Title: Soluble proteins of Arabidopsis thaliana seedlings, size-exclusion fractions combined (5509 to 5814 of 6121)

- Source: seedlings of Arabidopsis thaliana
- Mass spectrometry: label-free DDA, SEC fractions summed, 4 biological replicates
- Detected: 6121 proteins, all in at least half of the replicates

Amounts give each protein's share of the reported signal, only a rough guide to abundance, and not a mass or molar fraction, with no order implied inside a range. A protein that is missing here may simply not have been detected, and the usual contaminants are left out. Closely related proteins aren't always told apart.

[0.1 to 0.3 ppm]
- AAE2 (Isovalerate--CoA ligase AAE2) [Q9SEY5]
- ACA8 (Calcium-transporting ATPase 8, plasma membrane-type) [Q9LF79]
- AGD12 (ADP-ribosylation factor GTPase-activating protein AGD12) [Q9FVJ3]
- AHL5 (AT-hook motif nuclear-localized protein 5) [Q8GXB3]
- APC4 (Anaphase-promoting complex subunit 4) [O65418]
- ARID4 (AT-rich interactive domain-containing protein 4) [Q6NQ79]
- ARP3 (Actin-related protein 3) [Q9SAF1]
- ARP5 (Actin-related protein 5) [Q940Z2]
- ASIL1 (Trihelix transcription factor ASIL1) [Q9SYG2]
- At1g02816 (Protein of unknown function, DUF538) [AT1G02816]
- AT1G03830.1 (guanylate-binding family protein)
- AT1G04830 (Ypt/Rab-GAP domain of gyp1p superfamily protein)
- At1g12380 (unknown protein) [AT1G12380]
- At1g13160 (ARM repeat superfamily protein) [AT1G13160]
- At1g14910 (Putative clathrin assembly protein At1g14910) [P94017]
- AT1G18660 (zinc finger (C3HC4-type RING finger) family protein)
- AT1G25570.1 (Di-glucose binding protein with Leucine-rich repeat domain)
- At1g26550 (FKBP-like peptidyl-prolyl cis-trans isomerase family protein) [AT1G26550]
- At1g29030 (Apoptosis inhibitory protein 5 (API5)) [AT1G29030]
- At1g30700 (Berberine bridge enzyme-like 8) [Q9SA85]
- At1g30990 (Polyketide cyclase/dehydrase and lipid transport superfamily protein) [AT1G30990]
- At1g32520 (unknown protein) [AT1G32520]
- At1g32780 (Alcohol dehydrogenase-like 3) [A1L4Y2]
- At1g48090 (calcium-dependent lipid-binding family protein) [AT1G48090]
- AT1G50140 (P-loop containing nucleoside triphosphate hydrolases superfamily protein)
- At1g51840 (protein kinase-related) [AT1G51840]
- At1g52780 (Protein of unknown function (DUF2921)) [AT1G52780]
- At1g53070 (Lectin-like protein At1g53070) [Q9LNN2]
- At1g55760 (BTB/POZ domain-containing protein At1g55760) [Q680K8]
- At1g63780 (Ribosomal RNA processing Brix domain protein) [AT1G63780]
- AT1G64650 (Major facilitator superfamily protein)
- At1g67250 (Proteasome maturation factor UMP1) [AT1G67250]
- At1g68300 (Adenine nucleotide alpha hydrolases-like superfamily protein) [AT1G68300]
- At1g69680 (Mog1/PsbP/DUF1795-like photosystem II reaction center PsbP family protein) [AT1G69680]
- At1g71850 (Ubiquitin carboxyl-terminal hydrolase family protein) [AT1G71850]
- AT1G73170 (P-loop containing nucleoside triphosphate hydrolases superfamily protein)
- AT1G75670 (DNA-directed RNA polymerases)
- At1g75680 (Endoglucanase 10) [Q8LCP6]
- At1g76050 (RNA pseudouridine synthase 2, chloroplastic) [Q3ECD0]
- AT2G01710.1 (Chaperone DnaJ-domain superfamily protein)
- At2g03667 (Asparagine synthase family protein) [AT2G03667]
- AT2G11000 (MAK10 homologue)
- At2g20050/At2g20040 (Protein phosphatase 2C and cyclic nucleotide-binding/kinase domain-containing protein) [Q9SL76]
- At2g25240 (Serpin-Z10) [Q9SIR9]
- At2g25320 (TRAF-like family protein) [AT2G25320]
- AT2G25770 (Polyketide cyclase/dehydrase and lipid transport superfamily protein)
- At2g25800 (Protein of unknown function (DUF810)) [AT2G25800]
- At2g27500 (Glucan endo-1,3-beta-glucosidase 14) [Q9ZQG9]
- AT2G30000.1 (PHF5-like protein)
- At2g38430 (unknown protein) [AT2G38430]
- At2g39710 (Eukaryotic aspartyl protease family protein) [AT2G39710]
- AT2G40070 (BEST Arabidopsis thaliana protein match is: proline-rich family protein (TAIR:AT3G09000.1))
- At2g44360 (unknown protein) [AT2G44360]
- AT2G44770 (ELMO/CED-12 family protein)
- AT3G02900 (unknown protein)
- At3g04010 (O-Glycosyl hydrolases family 17 protein) [AT3G04010]
- AT3G07565 (Protein of unknown function (DUF3755))
- At3g07680 (Transmembrane emp24 domain-containing protein p24beta2) [Q9S7M9]
- AT3G08600.1 (Protein of unknown function (DUF1191))
- At3g08620 (KH domain-containing protein At3g08620) [Q8GYR4]
- At3g09210 (plastid transcriptionally active 13) [AT3G09210]
- AT3G10030 (aspartate/glutamate/uridylate kinase family protein)
- AT3G10040.1 (sequence-specific DNA binding transcription factors)
- At3g11800 (unknown protein) [AT3G11800]
- At3g13150 (Pentatricopeptide repeat-containing protein At3g13150) [Q9LK58]
- AT3G13740.2 (Ribonuclease III family protein)
- AT3G17750.1 (Protein kinase superfamily protein)
- At3g19120 (PIF / Ping-Pong family of plant transposases) [AT3G19120]
- AT3G20120 (cytochrome P450, family 705, subfamily A, polypeptide 21)
- At3g20680 (Domain of unknown function (DUF1995)) [AT3G20680]
- At3g21400 (unknown protein) [AT3G21400]
- At3g26990 (ENTH/VHS family protein) [AT3G26990]
- At3g44330 (INVOLVED IN: protein processing) [AT3G44330]
- At3g50280 (Uncharacterized acetyltransferase At3g50280) [Q9SND9]
- At3g51950 (Zinc finger CCCH domain-containing protein 46) [Q9SV09]
- AT3G52170 (DNA binding)
- AT3G52590.1 (ubiquitin extension protein 1)
- At3g54980 (Pentatricopeptide repeat-containing protein At3g54980, mitochondrial) [Q9SV46]
- At3g58630 (sequence-specific DNA binding transcription factors) [AT3G58630]
- AT3G60340 (alpha/beta-Hydrolases superfamily protein)
- At4g00390 (Probable transcription factor At4g00390) [O23063]
- At4g08360 (KOW domain-containing protein) [AT4G08360]
- At4g10955 (GDSL esterase/lipase At4g10955) [Q680C0]
- At4g15420 (Ubiquitin fusion degradation UFD1 family protein) [AT4G15420]
- At4g16180 (unknown protein) [AT4G16180]
- At4g22505 (Bifunctional inhibitor/lipid-transfer protein/seed storage 2S albumin superfamily protein) [AT4G22505]
- AT4G23820.1 (Pectin lyase-like superfamily protein)
- At4g24780 (Probable pectate lyase 18) [Q9C5M8]
- AT4G25770 (alpha/beta-Hydrolases superfamily protein)
- At4g26160 (Thioredoxin-like 2-1, chloroplastic) [Q8LEK4]
- At4g28200 (FUNCTIONS IN: molecular_function unknown) [AT4G28200]
- At4g28450 (nucleotide binding) [AT4G28450]
- At4g29890 (Choline monooxygenase, chloroplastic) [Q9SZR0]
- At4g30600 (signal recognition particle receptor alpha subunit family protein) [AT4G30600]
- At4g30825 (Pentatricopeptide repeat-containing protein At4g30825, chloroplastic) [O65567]
- AT4G31340 (myosin heavy chain-related)
- AT4G32590 (2Fe-2S ferredoxin-like superfamily protein)
- At4g38420 (SKU5 similar 9) [AT4G38420]
- At5g06590 (unknown protein) [AT5G06590]
- At5g07900 (Mitochondrial transcription termination factor family protein) [AT5G07900]
- AT5G08540.1 (unknown protein)
- At5g10810 (Enhancer of rudimentary homolog) [Q96319]
- AT5G17060 (ADP-ribosylation factor B1B)
- At5g17510 (unknown protein) [AT5G17510]
- AT5G19950 (Domain of unknown function (DUF1767))
- At5g20600 (FUNCTIONS IN: molecular_function unknown) [AT5G20600]
- At5g38360 (alpha/beta-Hydrolases superfamily protein) [AT5G38360]
- At5g38900 (Thioredoxin superfamily protein) [AT5G38900]
- AT5G41140.2 (Myosin heavy chain-related protein)
- At5g41761 (unknown protein) [AT5G41761]
- AT5G42830.1 (HXXXD-type acyl-transferase family protein)
- At5g43450 (1-aminocyclopropane-1-carboxylate oxidase homolog 10) [Q9LSW6]
- At5g44600 (S-adenosyl-L-methionine-dependent methyltransferases superfamily protein) [AT5G44600]
- At5g46620 (unknown protein) [AT5G46620]
- At5g47330 (alpha/beta-Hydrolases superfamily protein) [AT5G47330]
- AT5G48370 (Thioesterase/thiol ester dehydrase-isomerase superfamily protein)
- AT5G50640.1 (CBS / octicosapeptide/Phox/Bemp1 (PB1) domains-containing protein)
- At5g52280 (Myosin heavy chain-related protein) [AT5G52280]
- At5g54830 (Cytochrome b561, DM13 and DOMON domain-containing protein At5g54830) [Q9FFU6]
- AT5G54870.1 (unknown protein)
- At5g58100 (unknown protein) [AT5G58100]
- At5g58730 (Inositol 3-kinase) [Q93Z01]
- At5g59610 (Chaperone DnaJ-domain superfamily protein) [AT5G59610]
- At5g61990 (Pentatricopeptide repeat-containing protein At5g61990, mitochondrial) [Q9FIT7]
- At5g64680 (Mediator-associated protein 2) [F4KF27]
- AT5G66180 (S-adenosyl-L-methionine-dependent methyltransferases superfamily protein)
- ATHB-6 (Homeobox-leucine zipper protein ATHB-6) [P46668]
- ATJ6 (Chaperone protein dnaJ 6) [Q9FL54]
- ATML1 (Homeobox-leucine zipper protein MERISTEM L1) [Q8RWU4]
- AVPL1 (Pyrophosphate-energized membrane proton pump 2) [Q56ZN6]
- BAM8 (Beta-amylase 8) [Q9FH80]
- BG2 (Glucan endo-1,3-beta-glucosidase, acidic isoform) [P33157]
- BHLH13 (Transcription factor bHLH13) [Q9LNJ5]
- BLI (Protein BLISTER) [Q9LIQ9]
- bVPE (Vacuolar-processing enzyme beta-isozyme) [Q39044]
- BZIP16 (bZIP transcription factor 16) [Q501B2]
- BZIP61 (Basic leucine zipper 61) [Q9M2K4]
- CALS10 (Callose synthase 10) [Q9SJM0]
- CAMTA3 (Calmodulin-binding transcription activator 3) [Q8GSA7]
- CAMTA6 (Calmodulin-binding transcription activator 6) [Q9LSP8]
- CAPH (Condensin complex subunit 2) [Q564K3]
- CEL1 (Endoglucanase 8) [Q9CAC1]
- CESA6/CESA5 (Cellulose synthase A catalytic subunit 6 [UDP-forming]) [Q94JQ6]
- CID3 (Polyadenylate-binding protein-interacting protein 3) [Q8L793]
- CID8 (Polyadenylate-binding protein-interacting protein 8) [Q9C8M0]
- CKL5 (Casein kinase 1-like protein 5) [Q9ZUP4]
- CKS1/CKS2 (Cyclin-dependent kinases regulatory subunit 1) [O23249]
- CML26 (Probable calcium-binding protein CML26) [Q9C9U8]
- CML9 (Calmodulin-like protein 9) [Q9S744]
- CRWN2 (Protein CROWDED NUCLEI 2) [Q9SAF6]
- CRWN3 (Protein CROWDED NUCLEI 3) [Q9CA42]
- CSN5B (COP9 signalosome complex subunit 5b) [Q9FVU9]
- CTU2 (Cytoplasmic tRNA 2-thiolation protein 2) [O65628]
- CXE1 (Probable carboxylesterase 1) [Q9LMA7]
- CXE15 (Strigolactones hydrolase CXE15) [Q9FG13]
- CYCT1-5 (Cyclin-T1-5) [Q9FKE6]
- CYP23 (Peptidyl-prolyl cis-trans isomerase CYP23) [Q8LDR3]
- CYP71B2 (Cytochrome P450 71B2) [O65788]
- CYP71B6 (Cytochrome P450 71B6) [O65787]
- CYP79F2 (Hexahomomethionine N-hydroxylase) [Q9FUY7]
- CYP89A9 (Cytochrome P450 89A9) [Q9SRQ1]
- DJ1C (Protein DJ-1 homolog C) [Q8VY09]
- ECT4 (YTH domain-containing protein ECT4) [A0A1P8AS03]
- EFL2 (Protein ELF4-LIKE 2) [Q94BS8]
- EHD2 (EH domain-containing protein 2) [B3LF48]
- EMB976 (Pentatricopeptide repeat-containing protein At5g27270) [O04647]
- ENDO2 (Endonuclease 2) [Q9C9G4]
- ENGASE1 (Cytosolic endo-beta-N-acetylglucosaminidase 1) [F4JZC2]
- EP3 (Endochitinase EP3) [Q9M2U5]
- ESP3 (Pre-mRNA-splicing factor ATP-dependent RNA helicase DEAH1) [Q8VY00]
- EXL5 (Protein EXORDIUM-like 5) [Q9SII5]
- EXPA4 (Expansin-A4) [O48818]
- FHA2 (FHA domain-containing protein FHA2) [Q9SFV2]
- FLR1 (Leucine-rich repeat protein FLOR 1) [Q9LH52]
- FUM2 (Fumarate hydratase 2) [Q9FI53]
- GGP4 (Gamma-glutamyl peptidase 4) [F4INN2]
- GLO4 (Peroxisomal (S)-2-hydroxyacid oxidase GLO4) [Q9LJH5]
- GPAT4 (Glycerol-3-phosphate 2-O-acyltransferase 4) [Q9LMM0]
- GRF12 (14-3-3-like protein GF14 iota) [Q9C5W6]
- GSTU24 (Glutathione S-transferase U24) [Q9SHH6]
- GSTU28 (Glutathione S-transferase U28) [Q9C8M3]
- HAG1 (Histone acetyltransferase GCN5) [Q9AR19]
- HDA14 (Histone deacetylase 14, chloroplastic) [Q941D6]
- HEN1 (Small RNA 2'-O-methyltransferase) [Q9C5Q8]
- HINT4 (Bifunctional adenosine 5'-phosphosulfate phosphorylase/adenylylsulfatase HINT4) [Q84VV6]
- HIR1 (Hypersensitive-induced response protein 1) [Q9FM19]
- HO2 (Probable inactive heme oxygenase 2, chloroplastic) [O48722]
- HPAT1 (Hydroxyproline O-arabinosyltransferase 1) [Q8W4E6]
- HSFA5/HSFB1/HSFA4A (Heat stress transcription factor A-5) [Q94BZ5]
- HSP17.7 (17.7 kDa class II heat shock protein) [O81822]
- IQD32 (Protein IQ-DOMAIN 32) [Q9FXI5]
- KIC (Calcium-binding protein KIC) [Q9ZPX9]
- KUA1 (Transcription factor KUA1) [Q9LVS0]
- LAC7 (Laccase-7) [Q9SR40]
- LACS2 (Long chain acyl-CoA synthetase 2) [Q9XIA9]
- LACS6 (Long chain acyl-CoA synthetase 6, peroxisomal) [Q8LPS1]
- LACS9 (Long chain acyl-CoA synthetase 9, chloroplastic) [Q9CAP8]
- LAMP1 (Probable glutamate carboxypeptidase LAMP1) [Q7Y228]
- LECRK17 (L-type lectin-domain containing receptor kinase I.7) [Q9LSS0]
- LHCB2.1/LHCB2.2/LHCB2.4 (Chlorophyll a-b binding protein 2.1, chloroplastic) [Q9SHR7]
- LHCB4.1 (Chlorophyll a-b binding protein CP29.1, chloroplastic) [Q07473]
- LHCB4.2 (Chlorophyll a-b binding protein CP29.2, chloroplastic) [Q9XF88]
- LOX4 (Lipoxygenase 4, chloroplastic) [Q9FNX8]
- LTP2 (Non-specific lipid-transfer protein 2) [Q9S7I3]
- MAIL1 (Protein MAIN-LIKE 1) [Q9SK32]
- MAP70.2 (Microtubule-associated protein 70-2) [Q8L7S4]
- MAP70.4 (Microtubule-associated protein 70-4) [Q9LQU7]
- MAX2 (F-box protein MAX2) [Q9SIM9]
- MED16 (Mediator of RNA polymerase II transcription subunit 16) [F4JGZ1]
- MED18 (Mediator of RNA polymerase II transcription subunit 18) [Q9SJZ6]
- MED27 (Mediator of RNA polymerase II transcription subunit 27) [Q8RWM3]
- MNS1 (Mannosyl-oligosaccharide 1,2-alpha-mannosidase MNS1) [Q9C512]
- MOS2 (Protein MOS2) [Q9C801]
- NAC050 (NAC domain containing protein 50) [Q9SQX9]
- NCL (Sodium/calcium exchanger NCL) [Q8L636]
- NOC4 (Protein NUCLEOLAR COMPLEX ASSOCIATED 4) [F4IMH3]
- NRPB4 (DNA-directed RNA polymerase II subunit 4) [O48890]
- NUDT9 (Nudix hydrolase 9) [Q8VYR2]
- OSB3 (Protein OSB3, chloroplastic/mitochondrial) [Q8GWJ4]
- OSCA1.6 (Hyperosmolality-gated Ca2+ permeable channel 1.6) [Q8VZM5]
- OSCA3.1 (Hyperosmolality-gated Ca2+ permeable channel 3.1) [Q9C8G5]
- OST1B (Dolichyl-diphosphooligosaccharide--protein glycosyltransferase subunit 1B) [Q9ZUA0]
- PAL4 (Phenylalanine ammonia-lyase 4) [Q9SS45]
- PANK1 (Pantothenate kinase 1) [O80765]
- PARP2 (Poly [ADP-ribose] polymerase 2) [Q11207]
- PAT24 (Protein S-acyltransferase 24) [Q52T38]
- PATL6 (Patellin-6) [Q9SCU1]
- PCH2 (Pachytene checkpoint protein 2 homolog) [Q8H1F9]
- PCMP-A3 (Pentatricopeptide repeat-containing protein At1g71460, chloroplastic) [Q9C9I3]
- PCMP-H38 (Pentatricopeptide repeat-containing protein At5g48910) [Q9FI80]
- PDIL5-4 (Protein disulfide-isomerase 5-4) [Q9T042]
- PDLP5 (Plasmodesmata-located protein 5) [Q8GUJ2]
- PDP3 (PWWP domain-containing protein 3) [Q9FNE4]
- PER16 (Peroxidase 16) [Q96518]
- PER55 (Peroxidase 55) [Q96509]
- PER60 (Peroxidase 60) [Q9FMR0]
- PER61 (Probable peroxidase 61) [Q9FLV5]
- PES2 (Phytyl ester synthase 2, chloroplastic) [Q9LW26]
- PFC1 (Ribosomal RNA small subunit methyltransferase, chloroplastic) [O65090]
- PHB3/PHB4 (Prohibitin-3, mitochondrial) [O04331]
- PHOT2 (Phototropin-2) [P93025]
- PIP1.4/PIP1-1/PIP1-3 (Probable aquaporin PIP1-4) [Q39196]
- PMIR1 (Protein PLASTID MOVEMENT IMPAIRED 1-RELATED 1) [F4K5K6]
- PNSL3 (Photosynthetic NDH subunit of lumenal location 3, chloroplastic) [Q9SGH4]
- PRA1F3 (PRA1 family protein F3) [Q9LIC6]
- psaA (Photosystem I P700 chlorophyll a apoprotein A1) [P56766]
- PSAL (Photosystem I reaction center subunit XI, chloroplastic) [Q9SUI4]
- PSAN (Photosystem I reaction center subunit N, chloroplastic) [P49107]
- PSD3 (Phosphatidylserine decarboxylase proenzyme 3) [A4GNA8]
- PSI3 (Protein PSK SIMULATOR 3) [P0DO24]
- PXG1 (Peroxygenase 1) [O81270]
- RABG2 (Ras-related protein RABG2) [Q9SJ11]
- RBOHD (Respiratory burst oxidase homolog protein D) [Q9FIJ0]
- RDM16 (Protein RDM16) [Q9C7E7]
- RER1B (Protein RER1B) [O48671]
- RH10 (DEAD-box ATP-dependent RNA helicase 10) [Q8GY84]
- RH16 (DEAD-box ATP-dependent RNA helicase 16) [Q9SW44]
- RH9 (DEAD-box ATP-dependent RNA helicase 9, mitochondrial) [Q9LUW6]
- RLP4 (Receptor-like protein 4) [F4HWL3]
- RLT2 (Homeobox-DDT domain protein RLT2) [Q9FFH1]
- RPA1A (Replication protein A 70 kDa DNA-binding subunit A) [Q9SKI4]
- RPP2C (Large ribosomal subunit protein P2x) [Q9LH85]
- RPS17A (Small ribosomal subunit protein eS17z) [P49205]
- rsgA (Small ribosomal subunit biogenesis GTPase RsgA 1, mitochondrial) [Q4V399]
- RTNLB8 (Reticulon-like protein B8) [Q9SS37]
- SAP1 (Zinc finger A20 and AN1 domain-containing stress-associated protein 1) [Q6NNI8]
- SCC3 (Sister-chromatid cohesion protein 3) [O82265]
- SCPL24 (Serine carboxypeptidase 24) [Q9M099]
- SCPL9 (Serine carboxypeptidase-like 9) [O64811]
- SMC2-1 (Structural maintenance of chromosomes protein 2-1) [Q9C5Y4]
- SSL12 (Protein STRICTOSIDINE SYNTHASE-LIKE 12) [P94111]
- SSL9 (Protein STRICTOSIDINE SYNTHASE-LIKE 9) [Q9M1J6]
- STA1 (Protein STABILIZED1) [Q9ZT71]
- SUVH1 (Histone-lysine N-methyltransferase, H3 lysine-9 specific SUVH1) [Q9FF80]
- SUVH3 (Histone-lysine N-methyltransferase, H3 lysine-9 specific SUVH3) [Q9C5P4]
- SWI3B (SWI/SNF complex subunit SWI3B) [Q84JG2]
- SWI3C (SWI/SNF complex subunit SWI3C) [Q9XI07]
- SYP32 (Syntaxin-32) [Q9LK09]
- SYP71 (Syntaxin-71) [Q9SF29]
- TEN1 (CST complex subunit TEN1) [Q6NME7]
- TIM8 (Mitochondrial import inner membrane translocase subunit TIM8) [Q9XGY4]
- TIP2-1 (Aquaporin TIP2-1) [Q41951]
- TMK1 (Receptor protein kinase TMK1) [P43298]
- TMN7/TMN6 (Transmembrane 9 superfamily member 7) [Q9LIC2]
- TON1B (Protein TONNEAU 1b) [Q9FQ24]
- TOP1A (DNA topoisomerase 1 alpha) [P30181]
- TPS25 (Terpenoid synthase 25) [Q9LIA1]
- TPS6 (Alpha,alpha-trehalose-phosphate synthase [UDP-forming] 6) [Q94AH8]
- UBP26 (Ubiquitin carboxyl-terminal hydrolase 26) [Q9SCJ9]
- UCRQ-2/UCRQ-1 (Cytochrome b-c1 complex subunit 8-2, mitochondrial) [Q9FLB7]
- UGT72E1 (UDP-glycosyltransferase 72E1) [Q94A84]
- UPL4 (E3 ubiquitin-protein ligase UPL4) [Q9LYZ7]
- UXS1 (UDP-glucuronic acid decarboxylase 1) [Q8VZC0]
- VHA-B3 (V-type proton ATPase subunit B3) [Q8W4E2]
- VIII-1 (Myosin-1) [Q9LHE9]
- VP22-1 (Vacuolar protein sorting-associated protein 22 homolog 1) [Q5M759]
- VPS37-2 (Vacuolar protein-sorting-associated protein 37 homolog 2) [Q3EBL9]
- VTI12 (Vesicle transport v-SNARE 12) [Q9SEL5]
- WCRKC2 (Thioredoxin-like 3-2, chloroplastic) [Q8VZT6]
- WDS (WD repeat-containing protein WDS homolog) [Q9FND4]
- WNK1/WNK2 (Serine/threonine-protein kinase WNK1) [Q9CAV6]
- XCP2 (Cysteine protease XCP2) [Q9LM66]
- XI-1 (Myosin-5) [Q39160]
- ZDP (Polynucleotide 3'-phosphatase ZDP) [Q84JE8]
- ZFN2 (Zinc finger CCCH domain-containing protein 26) [O48772]
- ZHD8 (Zinc-finger homeodomain protein 8) [Q9LXG0]